**Short- and medium-chain fatty acids in the liver of untransplanted mice**

Liver tissue from healthy, untreated adult female mice was the naive reference in a study of gut microbial metabolites after bone marrow transplantation. Free fatty acids from two to eighteen carbons were measured by targeted GC-MS with stable isotope-labelled standards, and homogenates were normalized to protein content.

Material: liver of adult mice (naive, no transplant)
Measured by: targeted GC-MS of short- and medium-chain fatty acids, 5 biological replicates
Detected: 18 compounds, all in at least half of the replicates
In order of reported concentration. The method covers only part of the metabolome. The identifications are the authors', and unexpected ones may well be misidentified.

Acetic acid
Palmitic acid
Stearic acid
Propionic acid
Heptadecanoic acid
Butyric acid
Pentadecanoic acid
Lauric acid
Myristic acid
FA 13:0
FA 9:0
Octanoic acid
Undecanoic acid
Decanoic acid
Isovaleric acid
Hexanoic acid
Valeric acid
Heptanoic acid

Besides acetic, palmitic and stearic acid, the liver holds relatively more propionic and butyric acid than the intestinal tissue or blood. This fits the liver as the first organ to receive gut-derived short-chain fatty acids through the portal vein. The liver is well perfused, so some of its content comes from blood.